# Ccnh (Cyclin-H), Rattus norvegicus [Q9R1A0]

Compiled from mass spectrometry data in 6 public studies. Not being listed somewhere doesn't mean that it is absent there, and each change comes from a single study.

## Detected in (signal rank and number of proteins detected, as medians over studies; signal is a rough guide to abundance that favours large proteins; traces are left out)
heart primordium [#3200 of 7200 (1 study)]
astrocytes [#2400 of 3700 (1 study)]
INS-1 832/13 cells [#2300 of 3200 (1 study)]
R28 cells [#2800 of 4200 (1 study)]
primitive heart tube [#4000 of 7100 (1 study)]
cultured neuronal cells [#4200 of 6300 (1 study)]
INS-1E cells [#5300 of 10000 (1 study)]

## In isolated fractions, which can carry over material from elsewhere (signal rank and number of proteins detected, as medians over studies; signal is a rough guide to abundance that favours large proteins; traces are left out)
cultured neuronal cells, culture medium [#420 of 2900 (1 study)]

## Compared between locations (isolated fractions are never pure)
membrane fraction vs total lysate — Rattus norvegicus INS-1E cells — 2x lower (n=3)